I79_015831, Phosphatidylinositol-binding clathrin assembly protein, Cricetulus griseus

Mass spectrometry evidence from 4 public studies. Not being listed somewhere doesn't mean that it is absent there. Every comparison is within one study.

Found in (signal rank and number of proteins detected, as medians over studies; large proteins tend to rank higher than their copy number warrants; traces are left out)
* CHO-K1 cells [no. 1200 of 4400 (3 studies, 960 to 1600)]
* CHO-K1GS cells [no. 1500 of 4700 (1 study)]

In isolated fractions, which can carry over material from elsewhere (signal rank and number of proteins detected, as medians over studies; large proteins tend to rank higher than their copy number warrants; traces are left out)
* CHO cells, subcellular fractions pooled [no. 980 of 4600 (1 study)]

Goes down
* non-antibody-producing CHO-K1GS cells grown in shake-flask culture; stationary phase (168 h) vs exponential growth phase (96 h): 1.8x (n=4)